**Homo sapiens Kelch repeat and BTB domain-containing protein 7 (KBTBD7) [Q8WVZ9]**

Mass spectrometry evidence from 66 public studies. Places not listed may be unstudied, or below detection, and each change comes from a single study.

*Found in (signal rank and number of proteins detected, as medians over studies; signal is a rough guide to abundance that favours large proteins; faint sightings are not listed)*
cultured breast cell line  rank 3400 of 6900 (1 study)
embryoid bodies  rank 4200 of 9500 (1 study)
Jurkat cells  rank 3900 of 8400 (2 studies, 3000 to 4900)
Ishikawa cells  rank 3600 of 6800 (1 study)
pluripotent stem cells  rank 3300 of 5600 (1 study)
MEL202 R625G-DEG cells  rank 4400 of 7900 (1 study)
BE(2)-C cells  rank 4300 of 7400 (1 study)
HEK293T cells  rank 4600 of 8300 (4 studies, 3500 to 6400)
prostate cancer cells  rank 5000 of 9600 (1 study)
HEK293 cells  rank 4600 of 8200 (4 studies, 4000 to 6800)
hESC-derived organoids  rank 4500 of 7200 (1 study)
SH-SY5Y cells  rank 5200 of 9500 (2 studies, 4700 to 5600)
K029A cells  rank 4200 of 6300 (1 study)
HaCaT cells  rank 4300 of 6600 (1 study)
HCT116 cells  rank 5100 of 8800 (4 studies, 2900 to 6900)
HaCaT cells (Homo sapiens with Human alphaherpesvirus 1)  rank 4500 of 6600 (1 study)
LNCaP cells  rank 5200 of 8800 (1 study)
MCF-7 cells  rank 4800 of 7400 (5 studies, 2000 to 5000)
BT-20 cells  rank 5000 of 8100 (1 study)
embryonic stem cells  rank 5400 of 9300 (2 studies, 4700 to 6200)
Flp-In T-REx 293 cells  rank 5200 of 8300 (1 study)
foreskin fibroblasts  rank 5500 of 9000 (1 study)
induced pluripotent stem cells  rank 5200 of 8000 (6 studies, 4400 to 6700)
iPSC-derived retinal pigment epithelium  rank 5200 of 7600 (1 study)
iPSC-derived neural cells  rank 5600 of 8300 (1 study)
lentoid bodies  rank 5900 of 8700 (1 study)
T-REx-293 cells  rank 6100 of 8900 (1 study)
A375 cells  rank 6200 of 9000 (1 study)
Huh7 cells  rank 7100 of 11000 (1 study)
LS180 cells  rank 7600 of 11000 (1 study)

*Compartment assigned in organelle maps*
nucleosol  HCC827 cells, NCI-H322 cells
cytosol  HEK293 cells, iNeurons

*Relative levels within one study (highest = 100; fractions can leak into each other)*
LCC2 cells 100, SK-BR-3 cells 41, MCF7 cells 40, BT-549 cells 38, down to HCC1937 cells 26
TANOUE cells 100, MOLT-4 cells 62, COG-LL-394h cells 61, MOLT-3 cells 57, down to ALL-PO cells 17

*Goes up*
human HEK293 cells; MFN2-FLAG re-expression vs MFN2 knockout: 1.6-fold (n=5)
human HEK293T cells; MLN4924 (2 µM, 24 h) vs DMSO: 2.3-fold (n=3)
H9 human embryonic stem cells differentiating into induced neurons by NGN2 induction; day 1 vs day 0 of neuronal differentiation: 1.6-fold (n=2)
H9 human embryonic stem cells differentiating into induced neurons by NGN2 induction; day 2 vs day 0 of neuronal differentiation: 1.6-fold (n=2)
H9 human embryonic stem cells differentiating into induced neurons by NGN2 induction; day 4 vs day 0 of neuronal differentiation: 1.4-fold (n=2)
tissue-engineered human veins; reconditioning with whole blood vs decellularized: 1.4-fold (n=15)

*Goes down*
human BT474 breast cancer cells; 20 µM E2 vs untreated: 1.8-fold (n=4)
cultured human cells; covalent PIN1 inhibitor CL41 vs DMSO: 1.3-fold (n=2)
embryoid bodies differentiated from human hi12 iPSCs vs human hi12 induced pluripotent stem cells; embryoid bodies vs iPSCs: 1.7-fold (n=3)
human HCT116 cells with auxin-inducible degron-tagged UPF1; auxin-induced UPF1 depletion (12 h) vs DMSO: 1.6-fold (n=3)
human HCT116 cells with auxin-inducible degron-tagged UPF1; auxin-induced UPF1 depletion (24 h) vs DMSO: 2-fold (n=4)
human HEK293 Flp-In T-REx cells with tetracycline-induced KRAS-APEX2 fusion; KRAS G13D vs wild-type KRAS expression: 3-fold (n=3)
human HEK293 cells; MFN2 knockout vs wild type: 1.7-fold (n=5)
human HEK cells with inducible His-tagged SPG7; doxycycline-induced SPG7 E409Q vs uninduced (DMSO): 1.7-fold (n=5)
human HepG2 hepatoma cells; acetaminophen vs DMSO vehicle: 1.7-fold (n=3)
human HT29 colorectal cancer cells; PHD2 and GSTP1 double knockout vs control: quantified only in Control (n=3)
induced hepatocytes differentiated from human iPSCs in culture vs human induced pluripotent stem cells; induced hepatocytes vs iPSCs, both control: quantified only in iPSC control (n=5)
human hiPSC-derived Ngn2-induced neurons vs human hiPSCs; Ngn2-induced neurons (18 days) vs hiPSCs: 2.5-fold (n=2)
human KOLF2.1J iPSCs differentiated into neurons in culture; day 7 of neuronal differentiation vs undifferentiated iPSCs: 1.7-fold (n=5)
human KOLF2.1J iPSCs differentiated into neurons in culture; day 28 of neuronal differentiation vs undifferentiated iPSCs: 2.7-fold (n=5)
human LNCaP cells; compound T (48 h) vs DMSO: 1.9-fold (n=3)
human MCF7 breast cancer cells; long-term estrogen deprivation vs parental regular medium: 1.7-fold (n=3)
human SH-SY5Y neuroblastoma cells; differentiation for 10 days vs undifferentiated, wild type: 2-fold (n=3)
human SW1222 colorectal cancer cells; acidic pH 6.4 vs pH 7.4, both in hypoxia: 1.6-fold (n=3)
human SW620 colorectal adenocarcinoma cells vs human SW480 colorectal adenocarcinoma cells; SW620 vs SW480 cells: 2-fold (n=3)

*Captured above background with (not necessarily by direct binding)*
streptavidin pull-downs of biotinylated proteins from human HEK293 Flp-In T-REx cells expressing FLAG-TurboID constructs; full-length RNPS1-TurboID vs NLS-TurboID control: quantified only in RNPS1 full-length (n=4)
anti-FLAG pull-downs from human HEK293T cells; FLAG-GABARAPL1 pull-down vs control: quantified only in GABARAPL1 WT (n=2)
Strep-Tactin pull-downs from human HEK293T cell lysate; ubiquitin pull-down vs empty beads: quantified only in ubiquitin (n=3)
streptavidin pull-downs from human HEK293T (Flp-In T-REx 293) cells with tetracycline-induced expression of the biotin ligase BirA*, grown with biotin; PSMA4-BirA* pull-down vs BirA* alone: 2.6-fold (n=4)
anti-GFP pull-downs from human MCF-7 cells expressing doxycycline-induced GFP-tagged proteins; GFP-GABARAP pull-down vs GFP-3xFLAG alone: quantified only in GABARAP (n=4)
anti-GFP pull-downs from human MCF-7 cells expressing doxycycline-induced GFP-tagged proteins; GFP-GABARAPL2 pull-down vs GFP-3xFLAG alone: quantified only in GABARAPL2 (n=4)

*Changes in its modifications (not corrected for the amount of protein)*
S29 phosphorylation (Q8WVZ9): human DLD-1 cells; 10% serum (10 min) vs untreated: 2.6-fold higher (n=4)
S683 phosphorylation (Q8WVZ9): human RPE-1 retinal pigment epithelial cells; DYRK1A(WT)-SFB overexpression vs parental: 2.4-fold higher (n=4)
S683 phosphorylation (Q8WVZ9): human RPE-1 retinal pigment epithelial cells; kinase-dead DYRK1A(K188R)-SFB vs wild-type DYRK1A-SFB overexpression: 2.1-fold lower (n=4)